# Exopolysaccharide biosynthesis/transport protein, putative (PP_3128) in Pseudomonas putida

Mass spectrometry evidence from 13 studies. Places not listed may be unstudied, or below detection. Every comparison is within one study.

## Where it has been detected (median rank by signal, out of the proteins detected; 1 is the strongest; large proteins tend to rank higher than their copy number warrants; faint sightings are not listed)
cultured cells — #890 of 2000 (13 studies, middle half 700 to 1000)

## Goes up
acetate vs glucose as carbon source — Pseudomonas putida KT2440 wild-type strain cultures — 2.5× (n=3)
1 g/L isoprenol vs glucose — Pseudomonas putida KT2440 wild-type cells carrying plasmid pTE518 — 1.6× (n=2)
2 g/L isoprenol vs glucose — Pseudomonas putida KT2440 wild-type cells carrying plasmid pTE518 — 1.6× (n=2)
CRISPRi PP_0813+PP_0814+PP_0815 vs control strain — Pseudomonas putida KT2440 CRISPRi strains engineered for isoprenol production — 1.7× (n=3)

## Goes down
L-malate added to D-alanine vs D-alanine alone — engineered Pseudomonas putida KT2440 strain grown in M9 minimal medium — 2.2× (n=3)
p-coumarate added to D-alanine and L-malate vs D-alanine and L-malate alone — engineered Pseudomonas putida KT2440 strain grown in M9 minimal medium — 1.6× (n=3)
isoprenol vs no isoprenol — Pseudomonas putida KT2440 strain HGL0640 cultured in M9 glucose medium — quantified only in 0640 no isoprenol (n=3)
48 h vs 8 h in tubes — Pseudomonas putida KT2440 engineered strain 2595 — 1.7× (n=3)
CRISPRi PP_0751+PP_2136 vs control strain — Pseudomonas putida KT2440 CRISPRi strains engineered for isoprenol production — 1.5× (n=3)